Title: A0A287IDA5 – UVR domain-containing protein, Hordeum vulgare

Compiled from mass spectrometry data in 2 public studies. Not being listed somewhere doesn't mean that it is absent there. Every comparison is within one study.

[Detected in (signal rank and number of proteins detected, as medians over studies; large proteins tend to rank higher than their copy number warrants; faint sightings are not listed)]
- shoot: #59 of 1800 (1 study)
- root: #180 of 1900 (1 study)
- root tip: #520 of 3900 (1 study)

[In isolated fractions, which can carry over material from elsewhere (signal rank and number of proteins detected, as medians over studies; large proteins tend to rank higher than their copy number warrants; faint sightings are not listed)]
- root tip, chromosome-depleted fraction: #420 of 4200 (1 study)
- root tip, chromosomes: #700 of 3400 (1 study)

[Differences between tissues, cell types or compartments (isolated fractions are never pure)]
- Hordeum vulgare; shoot vs root, untreated: 3.6-fold higher (n=3)